== ARHGDIB, Rho GDP-dissociation inhibitor 2, Homo sapiens [P52566] (entries 1 to 270 of 810) ==

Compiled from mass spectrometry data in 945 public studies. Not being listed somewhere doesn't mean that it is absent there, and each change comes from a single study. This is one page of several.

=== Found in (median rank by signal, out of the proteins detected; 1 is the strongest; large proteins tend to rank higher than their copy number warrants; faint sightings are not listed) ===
* naive T cells [#22 of 5400 (1 study)]
* CD8+ T cell clones [#16 of 2800 (1 study)]
* mobilized peripheral blood CD34+ cells [#28 of 8300 (1 study)]
* memory T cells [#24 of 5500 (1 study)]
* skin-derived mast cells [#22 of 4100 (1 study)]
* LOUCY cells [#21 of 3600 (1 study)]
* peripheral blood mononuclear cells [#29 of 5900 (5 studies, 7 to 63)]
* OCI-AML2 cells [#30 of 5200 (2 studies, 11 to 48)]
* PL-21 cells [#31 of 5700 (1 study)]
* B cells [#22 of 2900 (3 studies, 10 to 140)]
* leukemic stem/progenitor cells [#41 of 7800 (1 study)]
* CD4+CCR6+ T cells [#34 of 5000 (1 study)]
* thymus [#28 of 3100 (1 study)]
* bone marrow [#32 of 3800 (2 studies, 29 to 34)]
* conventional CD4+ T cells [#28 of 3000 (1 study)]
* umbilical cord blood [#25 of 2200 (1 study)]
* T cells [#33 of 3700 (7 studies, 23 to 160)]
* MUTZ-3 cells [#35 of 4200 (1 study)]
* naive B cells [#32 of 3300 (2 studies, 22 to 42)]
* B-ALL cells [#24 of 1800 (1 study)]
* PLB-985 cells [#45 of 5900 (1 study)]
* intermediate monocytes [#38 of 4100 (1 study)]
* U1 cells (Homo sapiens with Human immunodeficiency virus 1) [#48 of 6400 (1 study)]
* regulatory T cells [#34 of 3100 (1 study)]
* SIG-M5 cells [#48 of 5800 (1 study)]
* HSB-2 cells [#38 of 3300 (1 study)]
* CD3+ T cells [#37 of 3100 (1 study)]
* RS4;11 cells [#51 of 5800 (1 study)]
* CD4+ T cells [#35 of 2700 (5 studies, 18 to 830)]
* chronic lymphocytic leukemia cells [#42 of 3800 (3 studies, 2 to 110)]
* neutrophils [#38 of 2900 (5 studies, 23 to 81)]
* Jurkat cells [#50 of 5000 (20 studies, middle half 40 to 82)]
* low-density neutrophils [#41 of 3200 (1 study)]
* CD8+ T cells [#36 of 2400 (4 studies, 20 to 160)]
* monocyte-derived mature dendritic cells (Homo sapiens with Human alphaherpesvirus 2) [#46 of 3900 (1 study)]
* blood neutrophils [#44 of 3500 (10 studies, middle half 41 to 66)]
* CD34+ bone marrow cells [#50 of 4100 (1 study)]
* Kasumi-1 cells [#53 of 4500 (3 studies, 42 to 67)]
* CD34+ hematopoietic stem/progenitor cells [#67 of 7000 (1 study)]
* ME-1 cells [#61 of 5800 (1 study)]
* THP-1 cells (Homo sapiens with Mycobacterium marinum) [#45 of 3100 (1 study)]
* CCRF-CEM cells [#50 of 3600 (1 study)]
* ML-2 cells [#65 of 5800 (1 study)]
* monocytes [#46 of 2900 (4 studies, 32 to 63)]
* mature monocyte-derived dendritic cells (Homo sapiens with human herpesvirus 1) [#55 of 3800 (1 study)]
* peripheral blood leukemia cells [#68 of 5600 (3 studies, 49 to 90)]
* activated CD4+ T cells [#56 of 3400 (1 study)]
* EOL-1 cells [#74 of 5900 (1 study)]
* monocyte-derived mature dendritic cells (Homo sapiens with Human alphaherpesvirus 1) [#61 of 3900 (1 study)]
* induced regulatory T cells [#58 of 3500 (1 study)]
* SET-2 cells [#77 of 5900 (1 study)]
* mature monocyte-derived dendritic cells (Homo sapiens with human herpesvirus 2) [#63 of 3800 (1 study)]
* KARPAS-45 cells [#59 of 3400 (1 study)]
* mature monocyte-derived dendritic cells [#64 of 3800 (1 study)]
* circulating osteoprogenitor cells [#56 of 2900 (1 study)]
* monocytes (Homo sapiens with Zika virus) [#56 of 2800 (1 study)]
* PEER cells [#62 of 3400 (1 study)]
* vertebra bone marrow [#81 of 5400 (1 study)]
* pelvis [#82 of 5400 (1 study)]
* monocyte-derived mature dendritic cells [#70 of 3900 (1 study)]
* CD8+ CAR-T cells [#91 of 6400 (1 study)]
* OCI-AML5 cells [#89 of 5900 (1 study)]
* HMy2.C1R cells [#100 of 7700 (1 study)]
* vertebra [#91 of 5700 (1 study)]
* MM.1S cells [#90 of 5600 (8 studies, middle half 70 to 120)]
* MV4-11 cells [#96 of 6300 (6 studies, 25 to 440)]
* peripheral blood AML blasts [#92 of 5500 (1 study)]
* OCI-AML3 cells [#82 of 4300 (3 studies, 79 to 84)]
* HL-60 cells [#84 of 4600 (6 studies, 44 to 150)]
* U-937 cells [#88 of 4900 (7 studies, 37 to 180)]
* RC-K8 cells [#110 of 7800 (1 study)]
* MOLT-16 cells [#76 of 3400 (1 study)]
* microglia [#110 of 7200 (1 study)]
* HPB-ALL cells [#76 of 3200 (1 study)]
* white blood cells [#62 of 2100 (2 studies, 30 to 94)]
* iPSC-derived microglia [#94 of 4800 (4 studies, 45 to 220)]
* gastric tumor tissue immune cells [#55 of 1600 (1 study)]
* monocyte-derived dendritic cells [#63 of 2100 (1 study)]
* SKM-1 cells [#110 of 6000 (1 study)]
* ALL-SIL cells [#82 of 3300 (1 study)]
* SEM cells [#130 of 8100 (1 study)]
* NB4 cells [#100 of 4900 (2 studies, 91 to 120)]
* bone marrow leukemic blasts [#70 of 2200 (1 study)]
* UT-7 cells [#120 of 5900 (1 study)]
* NALM-6 cells [#140 of 8100 (1 study)]
* spleen [#88 of 3200 (1 study)]
* leukocytes [#50 of 880 (1 study)]
* peripheral blood leukocytes [#110 of 4100 (1 study)]
* Mono-Mac-6 cells [#140 of 6000 (1 study)]
* HEL92.1.7 cells [#140 of 5800 (1 study)]
* HEL cells [#130 of 5500 (1 study)]
* THP-1 cells [#120 of 4400 (20 studies, middle half 71 to 290)]
* gingival crevicular fluid [#55 of 880 (1 study)]
* pelvis bone marrow [#140 of 5500 (1 study)]
* platelets [#110 of 3100 (7 studies, 73 to 270)]
* monocyte-derived macrophages [#110 of 3400 (11 studies, middle half 97 to 220)]
* KG-1a cells [#150 of 6000 (1 study)]
* CD4+ CAR-T cells [#140 of 5100 (1 study)]
* THP-1 macrophages [#120 of 4000 (10 studies, middle half 110 to 240)]
* MOLT-4 cells [#150 of 5600 (2 studies, 55 to 240)]
* SUP-T1 cells [#100 of 2700 (2 studies, 46 to 160)]
* MEG-01 cells [#170 of 7300 (2 studies, 170 to 180)]
* MOLM-13 cells [#140 of 4800 (4 studies, 80 to 400)]
* Ramos cells [#140 of 4500 (5 studies, 100 to 210)]
* olfactory mucosa [#120 of 3300 (1 study)]
* blood platelets [#110 of 2600 (4 studies, 62 to 370)]
* OPM-2 cells [#200 of 8100 (1 study)]
* TEX cells [#190 of 6800 (1 study)]
* gingival crevicular fluid (Homo sapiens with microbial community) [#120 of 2500 (1 study)]
* SD-1 cells [#180 of 5700 (1 study)]
* skin mast cells [#130 of 2900 (1 study)]
* adipose tissue mast cells [#130 of 3000 (1 study)]
* ABC-1 cells [#140 of 3300 (1 study)]
* OCI cells [#130 of 2900 (1 study)]
* lymph node [#110 of 2000 (1 study)]
* nasal secretions [#94 of 1400 (1 study)]
* JJN-3 cells [#240 of 8400 (1 study)]
* BT40 cells [#180 of 4600 (1 study)]
* JeKo-1 cells [#200 of 5500 (1 study)]
* iPSC-derived macrophages [#180 of 4500 (4 studies, 100 to 960)]
* tonsil [#160 of 3600 (2 studies, 140 to 180)]
* LP-1 cells [#250 of 8100 (1 study)]
* THP-1 cells (Homo sapiens with Semliki Forest virus) [#190 of 4900 (1 study)]
* vertebral bone marrow [#77 of 760 (1 study)]
* lung endothelial cells [#260 of 8500 (1 study)]
* AML blasts [#210 of 5800 (2 studies, 58 to 370)]
* tumor interstitial fluid [#100 of 1400 (2 studies, 75 to 140)]
* MM6 cells [#220 of 5900 (1 study)]
* KMS-34 cells [#200 of 4700 (1 study)]
* KG-1 cells [#230 of 6000 (1 study)]
* liver metastasis [#250 of 7000 (1 study)]
* brain endothelial cells [#280 of 8500 (1 study)]
* cardiac endothelial cells [#280 of 8400 (1 study)]
* placenta barrier model [#260 of 7000 (1 study)]
* AML cells [#240 of 5800 (4 studies, 120 to 400)]
* Burkitt lymphoma tumor [#220 of 4900 (1 study)]
* blood outgrowth endothelial cells [#300 of 8300 (1 study)]
* umbilical vein endothelial cells [#240 of 5400 (5 studies, 190 to 450)]
* bronchoalveolar lavage fluid (Homo sapiens with Severe acute respiratory syndrome coronavirus 2) [#90 of 720 (1 study)]
* aortic endothelial cells [#260 of 6100 (2 studies, 240 to 290)]
* kidney endothelial cells [#320 of 8500 (1 study)]
* liver endothelial cells [#320 of 8400 (1 study)]
* rectal cancer [#230 of 4000 (1 study)]
* urinary bladder [#200 of 3100 (2 studies, 190 to 200)]
* urothelial cells [#320 of 7500 (1 study)]
* endothelial colony forming cells [#330 of 8300 (1 study)]
* lymphoblastoid cells [#220 of 3600 (2 studies, 170 to 270)]
* lung [#200 of 3100 (11 studies, middle half 160 to 410)]
* P12-ICHIKAWA cells [#210 of 3300 (1 study)]
* skull bone marrow [#250 of 4300 (1 study)]
* dermal lymphatic endothelial cells [#260 of 4600 (1 study)]
* hematopoietic stem cells [#220 of 3500 (1 study)]
* coronary artery endothelial cells [#240 of 3900 (4 studies, 81 to 300)]
* OSU-CLL cells [#110 of 840 (1 study)]
* H441 cells [#340 of 7600 (3 studies, 320 to 600)]
* T-ALL cells [#270 of 4800 (2 studies, 110 to 430)]
* SU.86.86 cells [#350 of 7900 (1 study)]
* HUVEC [#300 of 6000 (7 studies, 160 to 940)]
* pancreatic tumor [#280 of 5100 (4 studies, 210 to 320)]
* dermal interstitial fluid [#140 of 1300 (1 study)]
* thrombus [#170 of 1800 (2 studies, 140 to 200)]
* EBC-1 cells [#300 of 5000 (2 studies, 280 to 310)]
* head and neck squamous cell carcinoma tumor [#400 of 9200 (1 study)]
* sonicate fluid [#180 of 1900 (2 studies, 55 to 310)]
* ECRF24 cells [#250 of 3300 (1 study)]
* skull [#280 of 4200 (2 studies, 210 to 360)]
* drain fluid [#170 of 1500 (1 study)]
* AMO-1 cells [#320 of 5300 (1 study)]
* lung tumor [#310 of 4700 (5 studies, 200 to 1400)]
* KBM-7 cells [#390 of 7500 (1 study)]
* tumor-associated macrophages [#310 of 4700 (2 studies, 41 to 580)]
* lung adenocarcinoma cells [#340 of 5600 (3 studies, 160 to 1900)]
* 3D bone model [#270 of 3300 (1 study)]
* sweat [#140 of 920 (2 studies, 120 to 150)]
* sputum [#170 of 1400 (4 studies, 84 to 200)]
* LPS141 cells [#380 of 6600 (1 study)]
* pleura [#350 of 5500 (1 study)]
* uterine fluid [#230 of 2400 (1 study)]
* urothelial cells (Homo sapiens with BK polyomavirus) [#410 of 7500 (1 study)]
* metastatic pancreatic ductal adenocarcinoma tumor [#400 of 7000 (1 study)]
* HMEC-1 cells [#280 of 3300 (1 study)]
* bronchoalveolar lavage fluid [#220 of 1800 (5 studies, 130 to 240)]
* skeletal muscle interstitial fluid [#100 of 380 (1 study)]
* mural thrombus [#220 of 1700 (1 study)]
* EA.hy926 cells [#480 of 7900 (2 studies, 470 to 490)]
* aortic valve [#340 of 3800 (1 study)]
* tear fluid [#270 of 2400 (7 studies, 170 to 290)]
* ileum [#330 of 3500 (1 study)]
* meningioma [#260 of 2100 (1 study)]
* RPMI-8226 cells [#390 of 4900 (3 studies, 310 to 740)]
* tear fluid and conjunctival cells [#190 of 1100 (1 study)]
* paraganglioma [#330 of 3500 (1 study)]
* SCC61 cells [#320 of 3300 (1 study)]
* SK-N-SH cells (Homo sapiens with Severe acute respiratory syndrome coronavirus 2) [#390 of 4600 (1 study)]
* BxPC-3 cells [#310 of 2800 (4 studies, 170 to 360)]
* acute myeloid leukemia cells [#380 of 4300 (1 study)]
* colon mucosa [#360 of 3700 (4 studies, 350 to 420)]
* C1R cells [#280 of 2200 (1 study)]
* saliva [#150 of 640 (14 studies, middle half 110 to 170)]
* HPAC cells [#300 of 2400 (3 studies, 200 to 320)]
* THP-1 macrophages (Homo sapiens with Vaccinia virus) [#520 of 7200 (1 study)]
* SeAx cells [#370 of 3500 (1 study)]
* endothelial cells [#330 of 2700 (2 studies, 290 to 370)]
* DKFZ-BT40 cells [#480 of 5600 (1 study)]
* infrarenal aorta [#310 of 2300 (1 study)]
* saliva (microbial community with Homo sapiens) [#220 of 1100 (1 study)]
* JSQ-3 cells [#370 of 3300 (1 study)]
* pancreatic cancer cell lines [#390 of 3500 (1 study)]
* MDA-MB-231-LM2 cells [#500 of 5600 (1 study)]
* subcutaneous adipose tissue [#370 of 3100 (4 studies, 250 to 740)]
* right ventricle myocardium [#340 of 2600 (1 study)]
* ocular surface [#270 of 1600 (1 study)]
* T2 cells [#470 of 4700 (1 study)]
* wound fluid [#190 of 750 (1 study)]
* thyroid gland [#430 of 4000 (3 studies, 140 to 870)]
* prostate [#340 of 2500 (3 studies, 230 to 1800)]
* internal thoracic artery endothelial cells [#380 of 3000 (1 study)]
* NCI-H1568 cells [#580 of 7200 (1 study)]
* abdominal aorta [#170 of 600 (1 study)]
* feces (microbial community with Homo sapiens) [#270 of 1600 (1 study)]
* hCMEC/D3 cells [#520 of 5500 (2 studies, 120 to 920)]
* HaCaT cells (Homo sapiens with Human alphaherpesvirus 1) [#540 of 5800 (1 study)]
* upper respiratory tract swabs (Homo sapiens with Severe acute respiratory syndrome coronavirus 2) [#250 of 1200 (1 study)]
* cervix [#150 of 460 (1 study)]
* glomeruli [#450 of 3800 (2 studies, 380 to 520)]
* visceral adipose tissue [#350 of 2300 (3 studies, 320 to 810)]
* kidney stone [#150 of 400 (1 study)]
* SQ20B cells [#420 of 3200 (1 study)]
* mature scar [#280 of 1400 (1 study)]
* melanoma [#640 of 7300 (3 studies, 320 to 2100)]
* low-grade serous ovarian carcinoma cell lines [#560 of 5500 (1 study)]
* limbal epithelial stem cells [#490 of 4100 (1 study)]
* lung alveoli [#320 of 1700 (1 study)]
* thyroid [#350 of 1900 (3 studies, 160 to 380)]
* femoral artery [#480 of 3600 (1 study)]
* SW1990 cells [#680 of 7000 (1 study)]
* fibroblastic foci [#360 of 2000 (2 studies, 320 to 410)]
* colorectal tumor [#520 of 4000 (5 studies, 220 to 630)]
* lentoid bodies [#770 of 8700 (1 study)]
* iPSC-derived endothelial cells [#690 of 6700 (1 study)]
* stratum corneum [#500 of 3500 (1 study)]
* alveolar type 2 epithelial cells [#430 of 2600 (1 study)]
* nasal mucosa [#430 of 2400 (2 studies, 250 to 610)]
* colon [#580 of 4300 (8 studies, middle half 440 to 820)]
* gastric tumor stroma [#350 of 1500 (1 study)]
* ES-2 cells [#610 of 4800 (1 study)]
* aortic smooth muscle cells [#650 of 5300 (1 study)]
* honeycomb cyst airway [#540 of 3500 (1 study)]
* intestine [#420 of 2200 (1 study)]
* blood [#280 of 950 (3 studies, 270 to 850)]
* adrenal gland [#720 of 6300 (3 studies, 620 to 940)]
* VCaP cells [#720 of 6300 (2 studies, 380 to 1100)]
* trophoblast stem cells [#660 of 5200 (2 studies, 340 to 970)]
* red blood cells [#250 of 760 (5 studies, 180 to 260)]
* metastatic tumor [#420 of 2100 (1 study)]
* lymphoma cell lines [#880 of 9100 (1 study)]
* colon submucosa/wall [#510 of 3000 (1 study)]
* liver sinusoidal endothelial cells [#770 of 6800 (1 study)]
* pancreatic ductal adenocarcinoma cells [#360 of 1400 (1 study)]
* anus [#480 of 2600 (1 study)]
* synovial membrane [#790 of 7000 (1 study)]
* surgical drain fluid [#390 of 1700 (1 study)]
* giant cell tumor of bone cells [#810 of 7000 (1 study)]
* EGI-1 cells [#740 of 5800 (1 study)]
* left ventricle myocardium [#500 of 2700 (3 studies, 490 to 1500)]
* iPSC-derived myoblasts [#740 of 5700 (1 study)]
* adrenal medulla [#480 of 2400 (1 study)]
* thoracic aorta [#810 of 6800 (1 study)]
* coronary artery [#300 of 880 (1 study)]
* alveoli [#370 of 1400 (1 study)]